Title: Mus musculus Kcnh1 – Voltage-gated delayed rectifier potassium channel KCNH1

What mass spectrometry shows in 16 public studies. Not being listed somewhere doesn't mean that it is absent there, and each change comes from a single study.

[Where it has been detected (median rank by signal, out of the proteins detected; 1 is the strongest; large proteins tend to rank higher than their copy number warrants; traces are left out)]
  monocytic MDSCs [#990 of 1900 (1 study)]
  striatum [#3600 of 8300 (2 studies, 2000 to 5100)]
  cortical neurons [#4000 of 8600 (1 study)]
  brain [#4100 of 8500 (4 studies, 3600 to 4900)]
  cerebral cortex [#3800 of 7200 (3 studies, 3600 to 4400)]
  prefrontal cortex [#3600 of 6200 (1 study)]
  thalamus [#4800 of 8800 (1 study)]
  cerebellum [#4100 of 6000 (1 study)]
  MIN6 cells [#5500 of 8300 (1 study)]
  hippocampus [#5600 of 8400 (1 study)]